Title: Kinase suppressor of Ras 2 (KSR2) in Homo sapiens [Q6VAB6]

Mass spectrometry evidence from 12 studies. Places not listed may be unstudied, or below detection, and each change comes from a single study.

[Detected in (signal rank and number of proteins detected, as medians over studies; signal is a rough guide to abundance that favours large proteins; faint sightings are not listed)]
skeletal muscle fibers  no. 350 of 1800 (3 studies, 170 to 670)
hippocampus  no. 2500 of 5300 (1 study)
prefrontal cortex  no. 3400 of 8500 (1 study)
CA1 region of hippocampus  no. 3000 of 5300 (1 study)
cerebral cortex  no. 3800 of 5600 (1 study)
white matter  no. 4500 of 6900 (1 study)
Merkel cell carcinoma xenograft tumor (Homo sapiens with Mus musculus)  no. 7100 of 11000 (1 study)
1321N1 cells  no. 7500 of 11000 (1 study)

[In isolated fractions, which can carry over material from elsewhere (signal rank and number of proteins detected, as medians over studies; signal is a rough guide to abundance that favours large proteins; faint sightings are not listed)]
angular gyrus, sarkosyl-insoluble fraction  no. 950 of 7500 (1 study)

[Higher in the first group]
alpha variant SARS-CoV-2 (7 days) vs not infected, in human Calu-3 lung adenocarcinoma cells: 1.7× (n=3)

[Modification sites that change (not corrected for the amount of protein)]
T272 and/or T276 phosphorylation (Q6VAB6): 10% serum (10 min) vs untreated, in human DLD-1 cells: 2.6× lower (n=4)
T272 and/or T276 phosphorylation (Q6VAB6): 10% serum (10 min) vs untreated, in human ML-1 cells: 5.1× lower (n=4)